CHST2 Sulfotransferase, Gallus gallus

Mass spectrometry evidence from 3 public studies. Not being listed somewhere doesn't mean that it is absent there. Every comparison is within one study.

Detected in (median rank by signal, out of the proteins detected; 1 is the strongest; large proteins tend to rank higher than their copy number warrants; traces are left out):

* DT40 cells [#2900 of 4100 (1 study)]
* bursa of Fabricius (Gallus gallus with Reticuloendotheliosis virus) [#3800 of 5600 (1 study)]

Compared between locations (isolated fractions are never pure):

* Gallus gallus embryo cells; migrasomes (collagen) vs cell body: 2.1× higher (n=3)